**thioredoxin-dependent peroxiredoxin (MSMEG_4753) in Mycolicibacterium smegmatis**

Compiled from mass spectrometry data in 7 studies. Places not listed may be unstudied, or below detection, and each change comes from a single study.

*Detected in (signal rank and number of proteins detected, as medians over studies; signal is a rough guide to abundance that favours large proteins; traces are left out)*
- cultured cells | no. 270 of 2700 (6 studies, 100 to 520)

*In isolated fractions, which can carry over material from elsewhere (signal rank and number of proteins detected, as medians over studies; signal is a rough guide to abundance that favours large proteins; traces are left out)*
- cultured cells, ribosomes | no. 390 of 3100 (1 study)
- cultured cells, soluble fraction | no. 330 of 1600 (1 study)